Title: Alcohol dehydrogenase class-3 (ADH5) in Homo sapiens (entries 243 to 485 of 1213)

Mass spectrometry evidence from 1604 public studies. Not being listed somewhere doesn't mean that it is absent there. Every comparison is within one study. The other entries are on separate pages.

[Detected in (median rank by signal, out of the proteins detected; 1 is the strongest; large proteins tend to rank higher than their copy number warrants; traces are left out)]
• brainstem organoids — rank 350 of 3000 (1 study)
• lung adenocarcinoma cells — rank 550 of 7100 (2 studies, 530 to 560)
• adrenal gland — rank 520 of 6300 (3 studies, 360 to 1800)
• EOL-1 cells — rank 500 of 5900 (1 study)
• 2-cell embryo — rank 510 of 6100 (1 study)
• 293T cells — rank 480 of 5400 (2 studies, 330 to 630)
• bile — rank 300 of 2000 (2 studies, 280 to 310)
• RMG-1 cells — rank 330 of 2500 (1 study)
• neural progenitor cells — rank 410 of 4000 (6 studies, 130 to 560)
• DKFZ-BT40 cells — rank 500 of 5600 (1 study)
• jejunal enterocytes — rank 520 of 6200 (1 study)
• melanoma — rank 570 of 7300 (3 studies, 420 to 1200)
• olfactory neuroepithelial cells — rank 360 of 2900 (1 study)
• lung — rank 370 of 3100 (11 studies, middle half 310 to 520)
• Panc 10.05 cells — rank 490 of 5500 (1 study)
• jejunal mucosa — rank 540 of 6400 (1 study)
• iPSC-derived astrocytes — rank 550 of 6800 (4 studies, 400 to 570)
• HT-1080 cells — rank 470 of 5000 (5 studies, 420 to 590)
• Hep3B2.1-7 cells — rank 540 of 6600 (1 study)
• 2102Ep cells — rank 380 of 3200 (1 study)
• SK-MEL-2 cells — rank 550 of 6600 (1 study)
• DKFZ-BT66 cells — rank 510 of 5700 (1 study)
• conventional CD4+ T cells — rank 370 of 3000 (1 study)
• astrocytes — rank 430 of 4000 (3 studies, 370 to 470)
• hTERT RPE-1 cells — rank 580 of 7100 (3 studies, 220 to 740)
• dentate gyrus — rank 480 of 4900 (1 study)
• colorectal tumor — rank 430 of 4000 (5 studies, 280 to 620)
• SCC13 cells — rank 450 of 4400 (1 study)
• ovarian clear cell carcinoma cells — rank 530 of 6100 (1 study)
• bone marrow mesenchymal stromal cells — rank 480 of 4800 (2 studies, 230 to 720)
• valve interstitial cells — rank 600 of 7600 (1 study)
• pancreatic neuroendocrine neoplasm — rank 580 of 7000 (1 study)
• aortic endothelial cells — rank 540 of 6100 (2 studies, 300 to 780)
• HSB-2 cells — rank 400 of 3300 (1 study)
• SaOS-2 cells — rank 510 of 5400 (2 studies, 410 to 610)
• cholangiocytes — rank 600 of 7500 (1 study)
• KARPAS-45 cells — rank 400 of 3400 (1 study)
• thyroid — rank 310 of 1900 (3 studies, 190 to 450)
• SNU-C5 cells (Homo sapiens with Escherichia coli) — rank 670 of 9100 (1 study)
• mammary xenograft tumor (Homo sapiens with Mus musculus) — rank 630 of 8100 (1 study)
• RPTEC/TERT1 cells — rank 400 of 3300 (2 studies, 370 to 440)
• skin — rank 350 of 2400 (12 studies, middle half 280 to 540)
• colon organoids — rank 410 of 3300 (3 studies, 350 to 530)
• ACHN cells — rank 410 of 3400 (1 study)
• HBEC3-KT cells — rank 480 of 4600 (1 study)
• RC-K8 cells — rank 630 of 7800 (1 study)
• MCF10A cells — rank 480 of 4500 (10 studies, middle half 390 to 610)
• myoblasts (Homo sapiens with Zika virus) — rank 410 of 3300 (1 study)
• synovial fibroblasts — rank 450 of 4100 (2 studies, 110 to 800)
• HCT116 cells — rank 510 of 5100 (34 studies, middle half 450 to 700)
• HepaRG cells — rank 340 of 2200 (3 studies, 290 to 340)
• germinal vesicle oocytes — rank 560 of 6000 (1 study)
• medulloblastoma tumor — rank 650 of 8300 (1 study)
• iPSC-derived microglia — rank 500 of 4800 (4 studies, 230 to 1300)
• peripheral blood mononuclear cells — rank 560 of 5900 (5 studies, 380 to 690)
• HT-29 cells — rank 610 of 7100 (6 studies, 450 to 1800)
• A1847 cells — rank 480 of 4400 (1 study)
• frontal cortex — rank 430 of 3500 (6 studies, 250 to 500)
• Ewing sarcoma xenograft tumors (Homo sapiens with Mus musculus) — rank 540 of 5600 (1 study)
• kidney — rank 380 of 2700 (10 studies, middle half 280 to 600)
• iPSC-derived neural stem cells (Homo sapiens with Dengue virus) — rank 280 of 1500 (1 study)
• OCI-Ly1 cells — rank 640 of 7900 (1 study)
• colorectal cancer organoids — rank 490 of 4600 (4 studies, 380 to 590)
• heart — rank 380 of 2800 (5 studies, 290 to 1000)
• BT-549 cells — rank 560 of 5900 (4 studies, 410 to 850)
• podocytes — rank 380 of 2700 (2 studies, 270 to 480)
• DAOY cells — rank 560 of 5900 (2 studies, 530 to 590)
• semen — rank 260 of 1300 (2 studies)
• CD8+ T cell clones — rank 390 of 2800 (1 study)
• HCA2 fibroblasts — rank 330 of 2000 (1 study)
• cardiac endothelial cells — rank 680 of 8400 (1 study)
• iPSC-derived cardiomyocyte differentiation culture — rank 490 of 4400 (1 study)
• SNU-C5 cells — rank 660 of 8000 (1 study)
• HPDE cells — rank 370 of 2500 (1 study)
• HFF-1 cells — rank 510 of 4700 (4 studies, 280 to 620)
• paraganglioma — rank 440 of 3500 (1 study)
• neuroblastoma cells — rank 390 of 2700 (2 studies, 320 to 450)
• pancreatic tumor — rank 530 of 5100 (4 studies, 120 to 710)
• iris — rank 390 of 2800 (1 study)
• bronchial epithelial cells (Homo sapiens with Severe acute respiratory syndrome-related coronavirus) — rank 550 of 5400 (1 study)
• NB1 cells — rank 680 of 8300 (2 studies, 340 to 1000)
• uterine fluid — rank 370 of 2400 (1 study)
• HAP1 cells — rank 630 of 7000 (12 studies, middle half 510 to 730)
• ARPE-19 cells — rank 610 of 6600 (2 studies, 520 to 700)
• CCRF-CEM cells — rank 460 of 3600 (1 study)
• PANC-1 and stellate cell co-culture — rank 350 of 2200 (1 study)
• SiHa cells (Homo sapiens with Human papillomavirus type 16) — rank 470 of 3900 (1 study)
• jejunal enteroids — rank 620 of 6700 (1 study)
• PSN1 cells — rank 720 of 8900 (1 study)
• glomeruli — rank 470 of 3800 (2 studies, 350 to 600)
• Caco-2 cells (Homo sapiens with Severe acute respiratory syndrome coronavirus 2) — rank 540 of 5100 (4 studies, 350 to 890)
• JeKo-1 cells — rank 570 of 5500 (1 study)
• lens — rank 230 of 880 (2 studies, 170 to 280)
• CD3+ T cells — rank 420 of 3100 (1 study)
• CD34+ bone marrow cells — rank 490 of 4100 (1 study)
• peripheral blood leukemia cells — rank 570 of 5600 (3 studies, 570 to 890)
• 143B cells — rank 510 of 4500 (1 study)
• PC-3 cells — rank 580 of 5800 (10 studies, middle half 530 to 880)
• MOLM-13 cells — rank 530 of 4800 (4 studies, 330 to 750)
• A549-hACE2 cells — rank 630 of 6700 (1 study)
• liver endothelial cells — rank 710 of 8400 (1 study)
• SK-N-SH cells (Homo sapiens with West Nile virus) — rank 440 of 3200 (1 study)
• glioblastoma — rank 450 of 3400 (8 studies, middle half 310 to 570)
• intermediate monocytes — rank 500 of 4100 (1 study)
• temporal lobe — rank 480 of 3800 (1 study)
• Mast97 cells — rank 720 of 8700 (1 study)
• Panc-1 cells — rank 570 of 5300 (7 studies, 390 to 1300)
• myospheres — rank 390 of 2500 (1 study)
• iPSC-derived neural stem cells (Homo sapiens with Zika virus) — rank 300 of 1500 (1 study)
• brain endothelial cells — rank 720 of 8500 (1 study)
• astrocytes (Homo sapiens with Human immunodeficiency virus 1 with Severe acute respiratory syndrome coronavirus 2) — rank 580 of 5600 (1 study)
• A549 cells (Homo sapiens with Influenza A virus) — rank 660 of 7100 (4 studies, 620 to 1500)
• RS4;11 cells — rank 600 of 5800 (1 study)
• SET-2 cells — rank 600 of 5900 (1 study)
• SUP-T1 cells — rank 410 of 2700 (2 studies, 400 to 420)
• GP2d cells — rank 620 of 6200 (1 study)
• cerebral cortex — rank 580 of 5500 (5 studies, 430 to 830)
• hepatocyte-like cells — rank 460 of 3300 (1 study)
• SK-N-BE(2) cells — rank 640 of 6600 (2 studies, 510 to 780)
• kidney perfusate — rank 140 of 310 (1 study)
• AsPC-1 cells — rank 510 of 4000 (3 studies, 200 to 570)
• hippocampal graft (Homo sapiens with Mus musculus) — rank 700 of 7600 (1 study)
• HUVEC — rank 640 of 6300 (6 studies, 380 to 1000)
• LGG275 astrocytoma cells — rank 580 of 5300 (1 study)
• A549-hACE2 cells (Homo sapiens with Severe acute respiratory syndrome coronavirus 2) — rank 660 of 6700 (1 study)
• MelJuSo cells — rank 570 of 5000 (2 studies, 440 to 710)
• A549-ACE2 cells (Homo sapiens with Severe acute respiratory syndrome-related coronavirus) — rank 610 of 5700 (1 study)
• myoblasts — rank 420 of 2700 (2 studies, 390 to 450)
• lung endothelial cells — rank 750 of 8500 (1 study)
• CD4+ T cells — rank 590 of 5200 (4 studies, 450 to 3000)
• BLM cells — rank 720 of 7700 (1 study)
• SK-N-SH cells (Homo sapiens with Japanese encephalitis virus) — rank 460 of 3200 (1 study)
• enteroids — rank 650 of 6300 (1 study)
• Huh7 cells — rank 680 of 6900 (13 studies, middle half 550 to 840)
• tonsil — rank 490 of 3600 (2 studies, 310 to 680)
• regulatory T cells — rank 460 of 3100 (1 study)
• KGN cells — rank 530 of 4100 (3 studies, 350 to 660)
• KM12C cells — rank 680 of 6800 (1 study)
• SUM159PT cells — rank 620 of 5600 (5 studies, 460 to 1400)
• Tig120 fibroblasts — rank 490 of 3500 (1 study)
• AML blasts — rank 630 of 5800 (2 studies, 390 to 860)
• Mono-Mac-6 cells — rank 640 of 6000 (1 study)
• kidney endothelial cells — rank 760 of 8500 (1 study)
• MDA-MB-231-LM2 cells — rank 620 of 5600 (1 study)
• RKO cells — rank 600 of 5200 (9 studies, middle half 590 to 670)
• platelets — rank 460 of 3100 (7 studies, 200 to 700)
• mature monocyte-derived dendritic cells — rank 510 of 3800 (1 study)
• U-87 MG cells — rank 600 of 5200 (4 studies, 400 to 740)
• H4 cells — rank 600 of 5100 (1 study)
• TT cells — rank 750 of 8100 (1 study)
• iPSC-derived endothelial cells — rank 690 of 6700 (1 study)
• iPSC-derived neural stem cells — rank 320 of 1500 (1 study)
• liver sinusoidal endothelial cells — rank 690 of 6800 (1 study)
• MAST109 cells — rank 780 of 8700 (1 study)
• Caki-1 cells — rank 390 of 2200 (3 studies, 300 to 700)
• fibroblasts (Homo sapiens with Human betaherpesvirus 5) — rank 690 of 6900 (1 study)
• HPNE cells — rank 590 of 4900 (1 study)
• blood outgrowth endothelial cells — rank 770 of 8300 (1 study)
• upper respiratory tract swabs (Homo sapiens with Severe acute respiratory syndrome coronavirus 2) — rank 300 of 1200 (1 study)
• B cells — rank 460 of 2900 (3 studies, 230 to 700)
• intestinal epithelial cell monolayers — rank 630 of 5500 (1 study)
• LUHMES cells — rank 590 of 4700 (2 studies, 490 to 680)
• OCI-AML5 cells — rank 650 of 5900 (1 study)
• pancreatic tumor stroma — rank 370 of 1900 (1 study)
• SK-N-SH cells — rank 490 of 3300 (1 study)
• K029A cells — rank 700 of 6600 (1 study)
• parietal cortex — rank 520 of 3700 (1 study)
• premotor cortex — rank 520 of 3700 (1 study)
• THP-1 macrophages (Homo sapiens with Vaccinia virus) — rank 730 of 7200 (1 study)
• SEM cells — rank 780 of 8100 (1 study)
• cultured cancer cells — rank 790 of 8300 (1 study)
• LN-229 cells — rank 460 of 2900 (1 study)
• SK-OV-3 cells — rank 540 of 3900 (5 studies, 260 to 1100)
• Caki-2 cells — rank 400 of 2100 (2 studies, 360 to 430)
• HEL cells — rank 640 of 5500 (1 study)
• AGS cells — rank 630 of 5300 (3 studies, 580 to 1200)
• RPE1 cells — rank 480 of 3000 (5 studies, 260 to 860)
• KG-1a cells — rank 670 of 6000 (1 study)
• bone marrow leukemic blasts — rank 400 of 2200 (1 study)
• luminal progenitor cells — rank 660 of 5800 (1 study)
• lung tumor — rank 600 of 4700 (5 studies, 200 to 780)
• A431/CCKBR cells — rank 520 of 3500 (1 study)
• NCI-H1568 cells — rank 740 of 7200 (1 study)
• EBC-1 cells — rank 740 of 7100 (1 study)
• MD55A3 cells — rank 770 of 7700 (1 study)
• U2OS cells — rank 620 of 5000 (19 studies, middle half 540 to 810)
• head and neck squamous cell carcinoma tumor — rank 850 of 9200 (1 study)
• A549-ACE2 cells — rank 670 of 5700 (3 studies, 640 to 740)
• 1BR3-hTERT cells — rank 770 of 7400 (1 study)
• myotubes — rank 450 of 2500 (3 studies, 390 to 760)
• occipital cortex — rank 550 of 3800 (1 study)
• stratum corneum — rank 530 of 3500 (1 study)
• gastric tumor tissue immune cells — rank 360 of 1600 (1 study)
• cardiac microtissue — rank 520 of 3300 (1 study)
• OVCAR-3 cells — rank 770 of 7300 (3 studies, 280 to 2100)
• imBMEP-A cells — rank 530 of 3500 (1 study)
• endothelial colony forming cells — rank 820 of 8300 (1 study)
• MDA-MB-468 cells — rank 680 of 5600 (5 studies, 460 to 720)
• tubulointerstitium — rank 320 of 1300 (1 study)
• BJ fibroblasts — rank 450 of 2500 (1 study)
• intestinal organoid monolayers (Homo sapiens with microbial community) — rank 720 of 6300 (1 study)
• NIH:OVCAR-3 cells — rank 640 of 4900 (1 study)
• glioblastoma stem cells — rank 530 of 3400 (1 study)
• A549 cells — rank 710 of 6200 (30 studies, middle half 580 to 900)
• MV4-11 cells — rank 720 of 6300 (6 studies, 540 to 1200)
• lung microvascular endothelial cells — rank 620 of 4600 (1 study)
• brain — rank 610 of 4500 (4 studies, 410 to 1200)
• exocrine pancreas — rank 700 of 5800 (2 studies, 620 to 770)
• bronchial epithelial cells (Homo sapiens with Severe acute respiratory syndrome coronavirus 2) — rank 670 of 5400 (1 study)
• HLE-B3 cells — rank 620 of 4600 (1 study)
• HEK293 cells — rank 680 of 5500 (52 studies, middle half 520 to 1000)
• peripheral blood leukocytes — rank 580 of 4100 (1 study)
• A549 cells (Homo sapiens with Severe acute respiratory syndrome coronavirus 2) — rank 580 of 4100 (4 studies, 450 to 890)
• HPAC cells — rank 450 of 2400 (3 studies, 410 to 530)
• bone marrow mesenchymal stem cells — rank 580 of 4000 (3 studies, 360 to 980)
• IMR-32 cells — rank 520 of 3200 (1 study)
• Huh7 xenograft tumor (Homo sapiens with Mus musculus) — rank 620 of 4400 (1 study)
• Calu-3 cells (Homo sapiens with Severe acute respiratory syndrome coronavirus 2) — rank 800 of 7400 (4 studies, 540 to 910)
• kidney tubules — rank 650 of 5000 (1 study)
• mature monocyte-derived dendritic cells (Homo sapiens with human herpesvirus 1) — rank 570 of 3800 (1 study)
• lymph node — rank 420 of 2000 (1 study)
• honeycomb cyst airway — rank 550 of 3500 (1 study)
• entorhinal cortex — rank 650 of 4800 (1 study)
• endothelial cells — rank 610 of 4300 (1 study)
• VL-17A cells — rank 730 of 6100 (1 study)
• HMEC-1 cells — rank 540 of 3300 (1 study)
• urothelial cells — rank 810 of 7500 (1 study)
• PC-3 and PC-3M cells — rank 480 of 2600 (1 study)
• A549-ACE2 cells (Homo sapiens with Severe acute respiratory syndrome coronavirus 2) — rank 710 of 5700 (3 studies, 620 to 720)
• ML-2 cells — rank 720 of 5800 (1 study)
• UMRC-2 cells — rank 460 of 2400 (1 study)
• NCI-H838 cells — rank 530 of 3100 (1 study)
• NCI-H1650 cells — rank 550 of 3300 (1 study)
• mature monocyte-derived dendritic cells (Homo sapiens with human herpesvirus 2) — rank 590 of 3800 (1 study)
• bronchial epithelial cells — rank 580 of 3700 (3 studies, 470 to 920)
• Flp-In T-REx 293 cells — rank 860 of 8300 (1 study)
• MKL-1 cells (Homo sapiens with Merkel cell polyomavirus) — rank 590 of 3900 (1 study)
• UT-7 cells — rank 730 of 5900 (1 study)
• A375 cells — rank 710 of 5600 (14 studies, middle half 470 to 760)
• KM12SM cells — rank 780 of 6700 (1 study)
• H292 cells — rank 390 of 1700 (1 study)
• U937 cells — rank 700 of 5400 (6 studies, 540 to 1200)
• induced regulatory T cells — rank 560 of 3500 (1 study)